## Staphylococcus aureus gmk Guanylate kinase

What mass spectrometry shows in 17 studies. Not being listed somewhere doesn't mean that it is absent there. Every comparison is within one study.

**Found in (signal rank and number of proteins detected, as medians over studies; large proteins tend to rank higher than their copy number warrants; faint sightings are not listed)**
cultured cells	rank 500 of 1400 (17 studies, middle half 390 to 570)

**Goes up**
Staphylococcus aureus JE2 (MRSA) cultures grown on agar | growth in milk vs growth on bovine serum | 1.5x (n=5)

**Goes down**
Staphylococcus aureus NCTC8325 cultures in Mueller-Hinton broth | stationary phase vs exponential phase | 2x (n=4)
ciprofloxacin-resistant Staphylococcus aureus (strain NCTC 8325 background) | A549 cell infection environment vs TSB medium | 1.6x (n=3)
Staphylococcus aureus JE2 (MRSA) cultures grown on agar | growth on bovine serum vs growth on BHI | 2x (n=5)